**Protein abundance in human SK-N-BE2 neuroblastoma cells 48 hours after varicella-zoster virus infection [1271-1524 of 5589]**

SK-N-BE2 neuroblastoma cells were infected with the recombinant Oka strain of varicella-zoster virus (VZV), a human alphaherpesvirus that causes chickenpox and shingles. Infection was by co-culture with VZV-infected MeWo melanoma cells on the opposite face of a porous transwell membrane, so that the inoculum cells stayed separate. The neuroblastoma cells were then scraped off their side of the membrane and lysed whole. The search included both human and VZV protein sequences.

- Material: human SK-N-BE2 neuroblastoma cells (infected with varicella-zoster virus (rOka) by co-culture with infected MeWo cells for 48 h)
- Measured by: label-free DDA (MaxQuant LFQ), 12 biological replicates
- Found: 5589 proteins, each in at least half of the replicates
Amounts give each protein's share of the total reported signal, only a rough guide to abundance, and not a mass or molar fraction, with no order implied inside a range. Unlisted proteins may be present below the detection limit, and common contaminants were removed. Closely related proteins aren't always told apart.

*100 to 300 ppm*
Gene name,Protein,Matched species
AARSD1,Alanyl-tRNA editing protein Aarsd1,Homo sapiens
ACAD9,"Complex I assembly factor ACAD9, mitochondrial",Homo sapiens
ACADM,"Medium-chain specific acyl-CoA dehydrogenase, mitochondrial",Homo sapiens
ACBD3,Golgi resident protein GCP60,Homo sapiens
ADD1,Alpha-adducin,Homo sapiens
ADI1,Acireductone dioxygenase,Homo sapiens
AGK,"Acylglycerol kinase, mitochondrial",Homo sapiens
AIMP2,Aminoacyl tRNA synthase complex-interacting multifunctional protein 2,Homo sapiens
AK3,"GTP:AMP phosphotransferase AK3, mitochondrial",Homo sapiens
AKAP1,"A-kinase anchor protein 1, mitochondrial",Homo sapiens
ANP32E,Acidic leucine-rich nuclear phosphoprotein 32 family member E,Homo sapiens
APRT,Adenine phosphoribosyltransferase,Homo sapiens
ARF4,ADP-ribosylation factor 4,Homo sapiens
ARHGEF2,Rho guanine nucleotide exchange factor 2,Homo sapiens
ARID2,AT-rich interactive domain-containing protein 2,Homo sapiens
ASH2L,Set1/Ash2 histone methyltransferase complex subunit ASH2,Homo sapiens
ATL2,Atlastin-2,Homo sapiens
ATP13A1,Endoplasmic reticulum transmembrane helix translocase,Homo sapiens
ATP1B1,Sodium/potassium-transporting ATPase subunit beta-1,Homo sapiens
BAG3,BAG family molecular chaperone regulator 3,Homo sapiens
BCAS2,Pre-mRNA-splicing factor SPF27,Homo sapiens
BCCIP,BRCA2 and CDKN1A-interacting protein,Homo sapiens
BLVRA,Biliverdin reductase A,Homo sapiens
BRD2,Bromodomain-containing protein 2,Homo sapiens
BTF3L4,Transcription factor BTF3 homolog 4,Homo sapiens
BZW1,eIF5-mimic protein 2,Homo sapiens
CALD1,Caldesmon,Homo sapiens
CARHSP1,Calcium-regulated heat-stable protein 1,Homo sapiens
CARS1,"Cysteine--tRNA ligase, cytoplasmic",Homo sapiens
CDC73,Parafibromin,Homo sapiens
CDK6,Cyclin-dependent kinase 6,Homo sapiens
CDV3,Protein CDV3 homolog,Homo sapiens
CHAMP1,Chromosome alignment-maintaining phosphoprotein 1,Homo sapiens
CHGA,Chromogranin-A,Homo sapiens
CHTOP,Chromatin target of PRMT1 protein,Homo sapiens
CLASP1,CLIP-associating protein 1,Homo sapiens
CLINT1,Clathrin interactor 1,Homo sapiens
CLPP,"ATP-dependent Clp protease proteolytic subunit, mitochondrial",Homo sapiens
CLPX,"ATP-dependent clpX-like chaperone, mitochondrial",Homo sapiens
CMSS1,Protein CMSS1,Homo sapiens
COPS3,COP9 signalosome complex subunit 3,Homo sapiens
COPS4,COP9 signalosome complex subunit 4,Homo sapiens
COX6C,Cytochrome c oxidase subunit 6C,Homo sapiens
CPSF1,Cleavage and polyadenylation specificity factor subunit 1,Homo sapiens
CRYZ,Quinone oxidoreductase,Homo sapiens
CSTF3,Cleavage stimulation factor subunit 3,Homo sapiens
CUL5,Cullin-5,Homo sapiens
DCTPP1,dCTP pyrophosphatase 1,Homo sapiens
DDT/DDTL,D-dopachrome decarboxylase,Homo sapiens
DDX47,Probable ATP-dependent RNA helicase DDX47,Homo sapiens
DDX54,ATP-dependent RNA helicase DDX54,Homo sapiens
DHCR7,7-dehydrocholesterol reductase,Homo sapiens
DIABLO,Diablo IAP-binding mitochondrial protein,Homo sapiens
DIMT1,Dimethyladenosine transferase,Homo sapiens
DIP2B,Disco-interacting protein 2 homolog B,Homo sapiens
DNAJC11,DnaJ homolog subfamily C member 11,Homo sapiens
DNAJC8,DnaJ homolog subfamily C member 8,Homo sapiens
DNAJC9,DnaJ homolog subfamily C member 9,Homo sapiens
DNMT3A,DNA (cytosine-5)-methyltransferase 3A,Homo sapiens
DOCK7,Dedicator of cytokinesis protein 7,Homo sapiens
DPY30,Protein dpy-30 homolog,Homo sapiens
ECI1,"Enoyl-CoA delta isomerase 1, mitochondrial",Homo sapiens
ECPAS,Proteasome adapter and scaffold protein ECM29,Homo sapiens
EEA1,Early endosome antigen 1,Homo sapiens
EIF2B1,Translation initiation factor eIF2B subunit alpha,Homo sapiens
EIF2B4,Translation initiation factor eIF2B subunit delta,Homo sapiens
EIF3K,Eukaryotic translation initiation factor 3 subunit K,Homo sapiens
EMG1,Ribosomal RNA small subunit methyltransferase NEP1,Homo sapiens
ENSA,Alpha-endosulfine,Homo sapiens
EPB41,Protein 4.1,Homo sapiens
FAF2,FAS-associated factor 2,Homo sapiens
FAM120A,Constitutive coactivator of PPAR-gamma-like protein 1,Homo sapiens
FAM98B,Protein FAM98B,Homo sapiens
FLOT1,Flotillin-1,Homo sapiens
FTH1,Ferritin heavy chain,Homo sapiens
FXR2,RNA-binding protein FXR2,Homo sapiens
G6PD,Glucose-6-phosphate 1-dehydrogenase,Homo sapiens
GAPVD1,GTPase-activating protein and VPS9 domain-containing protein 1,Homo sapiens
GNAI2,Guanine nucleotide-binding protein G(i) subunit alpha-2,Homo sapiens
GPAM,"Glycerol-3-phosphate acyltransferase 1, mitochondrial",Homo sapiens
GPHN,Gephyrin,Homo sapiens
GPS1,COP9 signalosome complex subunit 1,Homo sapiens
GTF3C1,General transcription factor 3C polypeptide 1,Homo sapiens
HGS,Hepatocyte growth factor-regulated tyrosine kinase substrate,Homo sapiens
HMBS,Porphobilinogen deaminase,Homo sapiens
HMOX2,Heme oxygenase 2,Homo sapiens
HPCAL1,Hippocalcin-like protein 1,Homo sapiens
HSD17B12,Very-long-chain 3-oxoacyl-CoA reductase,Homo sapiens
IDE,Insulin-degrading enzyme,Homo sapiens
IDH3B,"Isocitrate dehydrogenase [NAD] subunit beta, mitochondrial",Homo sapiens
IK,Protein Red,Homo sapiens
KDM2A,Lysine-specific demethylase 2A,Homo sapiens
KIF20A,Kinesin-like protein KIF20A,Homo sapiens
KIF2A,Kinesin-like protein KIF2A,Homo sapiens
KPNA4,Importin subunit alpha-3,Homo sapiens
KPNA6,Importin subunit alpha-7,Homo sapiens
LANCL1,Glutathione S-transferase LANCL1,Homo sapiens
LARP7,La-related protein 7,Homo sapiens
LDHA,L-lactate dehydrogenase A chain,Homo sapiens
LMAN1,Protein ERGIC-53,Homo sapiens
LMAN2,Vesicular integral-membrane protein VIP36,Homo sapiens
LNPK,Endoplasmic reticulum junction formation protein lunapark,Homo sapiens
LSM2,U6 snRNA-associated Sm-like protein LSm2,Homo sapiens
LUC7L3,Luc7-like protein 3,Homo sapiens
LYPLA1,Acyl-protein thioesterase 1,Homo sapiens
MAB21L2,Protein mab-21-like 2,Homo sapiens
MACROD1,ADP-ribose glycohydrolase MACROD1,Homo sapiens
MAPK1,Mitogen-activated protein kinase 1,Homo sapiens
MCTS1,Malignant T-cell-amplified sequence 1,Homo sapiens
ME2,"NAD-dependent malic enzyme, mitochondrial",Homo sapiens
MRPL15,Large ribosomal subunit protein uL15m,Homo sapiens
MRPL37,Large ribosomal subunit protein mL37,Homo sapiens
MTHFD1L,"Monofunctional C1-tetrahydrofolate synthase, mitochondrial",Homo sapiens
MTHFD2,"Bifunctional methylenetetrahydrofolate dehydrogenase/cyclohydrolase, mitochondrial",Homo sapiens
MYG1,MYG1 exonuclease,Homo sapiens
MYL6B,Myosin light chain 6B,Homo sapiens
NAA10,N-alpha-acetyltransferase 10,Homo sapiens
NAA50,N-alpha-acetyltransferase 50,Homo sapiens
NANS,N-acetylneuraminate-9-phosphate synthase,Homo sapiens
NCAPH,Condensin complex subunit 2,Homo sapiens
NCOA5,Nuclear receptor coactivator 5,Homo sapiens
NCOA7,Nuclear receptor coactivator 7,Homo sapiens
NDUFA5,NADH dehydrogenase [ubiquinone] 1 alpha subcomplex subunit 5,Homo sapiens
NDUFA6,NADH dehydrogenase [ubiquinone] 1 alpha subcomplex subunit 6,Homo sapiens
NDUFA8,NADH dehydrogenase [ubiquinone] 1 alpha subcomplex subunit 8,Homo sapiens
NDUFB10,NADH dehydrogenase [ubiquinone] 1 beta subcomplex subunit 10,Homo sapiens
NDUFV2,"NADH dehydrogenase [ubiquinone] flavoprotein 2, mitochondrial",Homo sapiens
NEFH,Neurofilament heavy polypeptide,Homo sapiens
NGDN,Neuroguidin,Homo sapiens
NOC3L,Nucleolar complex protein 3 homolog,Homo sapiens
NOL10,Nucleolar protein 10,Homo sapiens
NOP10,H/ACA ribonucleoprotein complex subunit 3,Homo sapiens
NRDC,Nardilysin,Homo sapiens
NSA2,Ribosome biogenesis protein NSA2 homolog,Homo sapiens
NUCB1,Nucleobindin-1,Homo sapiens
OCIAD1,OCIA domain-containing protein 1,Homo sapiens
OPA1,"Dynamin-like GTPase OPA1, mitochondrial",Homo sapiens
ORF17,Virion host shutoff protein,Varicella-zoster virus
ORF3,Tegument protein UL55 homolog,Varicella-zoster virus
ORF53,ORF53,Varicella-zoster virus
OSBPL8,Oxysterol-binding protein-related protein 8,Homo sapiens
OXCT1,"Succinyl-CoA:3-ketoacid coenzyme A transferase 1, mitochondrial",Homo sapiens
PBRM1,Protein polybromo-1,Homo sapiens
PCNP,PEST proteolytic signal-containing nuclear protein,Homo sapiens
PDAP1,28 kDa heat- and acid-stable phosphoprotein,Homo sapiens
PDCD5,Programmed cell death protein 5,Homo sapiens
PDLIM4,PDZ and LIM domain protein 4,Homo sapiens
PFDN5,Prefoldin subunit 5,Homo sapiens
PFDN6,Prefoldin subunit 6,Homo sapiens
PHF6,PHD finger protein 6,Homo sapiens
PINX1,PIN2/TERF1-interacting telomerase inhibitor 1,Homo sapiens
PLCG1,"1-phosphatidylinositol 4,5-bisphosphate phosphodiesterase gamma-1",Homo sapiens
PLOD1,"Procollagen-lysine,2-oxoglutarate 5-dioxygenase 1",Homo sapiens
PLOD3,Multifunctional procollagen lysine hydroxylase and glycosyltransferase LH3,Homo sapiens
PMPCA,Mitochondrial-processing peptidase subunit alpha,Homo sapiens
POLR1A,DNA-directed RNA polymerase I subunit RPA1,Homo sapiens
POLRMT,"DNA-directed RNA polymerase, mitochondrial",Homo sapiens
POR,NADPH--cytochrome P450 reductase,Homo sapiens
PPID,Peptidyl-prolyl cis-trans isomerase D,Homo sapiens
PPP1R10,Serine/threonine-protein phosphatase 1 regulatory subunit 10,Homo sapiens
PRRC2A,Protein PRRC2A,Homo sapiens
PSMB6,Proteasome subunit beta type-6,Homo sapiens
PSME1,Proteasome activator complex subunit 1,Homo sapiens
PTPN1,Tyrosine-protein phosphatase non-receptor type 1,Homo sapiens
PUM1,Pumilio homolog 1,Homo sapiens
Q4JQS1,ORF54,Varicella-zoster virus
RAB3GAP2,Rab3 GTPase-activating protein non-catalytic subunit,Homo sapiens
RAE1,mRNA export factor RAE1,Homo sapiens
RAP1A,Ras-related protein Rap-1A,Homo sapiens
RAP1GDS1,Rap1 GTPase-GDP dissociation stimulator 1,Homo sapiens
RAVER1,Ribonucleoprotein PTB-binding 1,Homo sapiens
RBM12B,RNA-binding protein 12B,Homo sapiens
RBM3,RNA-binding protein 3,Homo sapiens
RBM34,RNA-binding protein 34,Homo sapiens
RFC5,Replication factor C subunit 5,Homo sapiens
RNF20,E3 ubiquitin-protein ligase BRE1A,Homo sapiens
RNF40,E3 ubiquitin-protein ligase BRE1B,Homo sapiens
RNPS1,RNA-binding protein with serine-rich domain 1,Homo sapiens
RPA2,Replication protein A 32 kDa subunit,Homo sapiens
RPA3,Replication protein A 14 kDa subunit,Homo sapiens
RPRD2,Regulation of nuclear pre-mRNA domain-containing protein 2,Homo sapiens
RRBP1,Ribosome-binding protein 1,Homo sapiens
RRM2,Ribonucleoside-diphosphate reductase subunit M2,Homo sapiens
RRP1,Ribosomal RNA processing protein 1 homolog A,Homo sapiens
RRP9,U3 small nucleolar RNA-interacting protein 2,Homo sapiens
RTN1,Reticulon-1,Homo sapiens
SACM1L,Phosphatidylinositol-3-phosphatase SAC1,Homo sapiens
SAR1A,Small COPII coat GTPase SAR1A,Homo sapiens
SBDS,Ribosome maturation protein SBDS,Homo sapiens
SCAMP1,Secretory carrier-associated membrane protein 1,Homo sapiens
SCARB2,Lysosome membrane protein 2,Homo sapiens
SEC13,Protein SEC13 homolog,Homo sapiens
SEC23A,Protein transport protein Sec23A,Homo sapiens
SEC23B,Protein transport protein Sec23B,Homo sapiens
SEC24D,Protein transport protein Sec24D,Homo sapiens
SEPTIN6,Septin-6,Homo sapiens
SF3B5,Splicing factor 3B subunit 5,Homo sapiens
SH3GL1,Endophilin-A2,Homo sapiens
SKIC8,Superkiller complex protein 8,Homo sapiens
SLC25A22,Mitochondrial glutamate carrier 1,Homo sapiens
SLC25A4,ADP/ATP translocase 1,Homo sapiens
SMS,Spermine synthase,Homo sapiens
SNRPB2,U2 small nuclear ribonucleoprotein B'',Homo sapiens
SNRPE,Small nuclear ribonucleoprotein E,Homo sapiens
SNX2,Sorting nexin-2,Homo sapiens
SOD2,"Superoxide dismutase [Mn], mitochondrial",Homo sapiens
SRPRA,Signal recognition particle receptor subunit alpha,Homo sapiens
SRRM1,Serine/arginine repetitive matrix protein 1,Homo sapiens
SRSF11,Serine/arginine-rich splicing factor 11,Homo sapiens
STAG2,Cohesin subunit SA-2,Homo sapiens
STAT3,Signal transducer and activator of transcription 3,Homo sapiens
SUCLA2,"Succinate--CoA ligase [ADP-forming] subunit beta, mitochondrial",Homo sapiens
SUCLG1,"Succinate--CoA ligase [ADP/GDP-forming] subunit alpha, mitochondrial",Homo sapiens
SUMO1,Small ubiquitin-related modifier 1,Homo sapiens
SYNE1,Nesprin-1,Homo sapiens
SYNPO2,Synaptopodin-2,Homo sapiens
TAF15,TATA-binding protein-associated factor 2N,Homo sapiens
TBL1XR1,F-box-like/WD repeat-containing protein TBL1XR1,Homo sapiens
TFAM,"Transcription factor A, mitochondrial",Homo sapiens
TFG,Protein TFG,Homo sapiens
TIAL1,Nucleolysin TIAR,Homo sapiens
TIMM9,Mitochondrial import inner membrane translocase subunit Tim9,Homo sapiens
TIPRL,TIP41-like protein,Homo sapiens
TM9SF3,Transmembrane 9 superfamily member 3,Homo sapiens
TMOD1,Tropomodulin-1,Homo sapiens
TNPO2,Transportin-2,Homo sapiens
TOMM22,Mitochondrial import receptor subunit TOM22 homolog,Homo sapiens
TOMM34,Mitochondrial import receptor subunit TOM34,Homo sapiens
TRA2A,Transformer-2 protein homolog alpha,Homo sapiens
TRRAP,Transformation/transcription domain-associated protein,Homo sapiens
TSFM,"Elongation factor Ts, mitochondrial",Homo sapiens
TSPO,Translocator protein,Homo sapiens
TXNL1,Thioredoxin-like protein 1,Homo sapiens
TXNRD1,"Thioredoxin reductase 1, cytoplasmic",Homo sapiens
UBE2K,Ubiquitin-conjugating enzyme E2 K,Homo sapiens
UFL1,E3 UFM1-protein ligase 1,Homo sapiens
UMPS,Uridine 5'-monophosphate synthase,Homo sapiens
UQCRFS1/UQCRFS1P1,"Cytochrome b-c1 complex subunit Rieske, mitochondrial",Homo sapiens
USP39,Ubiquitin carboxyl-terminal hydrolase 39,Homo sapiens
UTP14A,U3 small nucleolar RNA-associated protein 14 homolog A,Homo sapiens
VBP1,Prefoldin subunit 3,Homo sapiens
VPS26B,Vacuolar protein sorting-associated protein 26B,Homo sapiens
VPS29,Vacuolar protein sorting-associated protein 29,Homo sapiens
VRK1,Serine/threonine-protein kinase VRK1,Homo sapiens
WBP11,WW domain-binding protein 11,Homo sapiens
WDHD1,WD repeat and HMG-box DNA-binding protein 1,Homo sapiens
WDR18,WD repeat-containing protein 18,Homo sapiens
WDR46,WD repeat-containing protein 46,Homo sapiens
WDR5,WD repeat-containing protein 5,Homo sapiens
WDR82,WD repeat-containing protein 82,Homo sapiens
XPOT,Exportin-T,Homo sapiens
ZMPSTE24,CAAX prenyl protease 1 homolog,Homo sapiens
ZNF207,BUB3-interacting and GLEBS motif-containing protein ZNF207,Homo sapiens
ZNF638,Zinc finger protein 638,Homo sapiens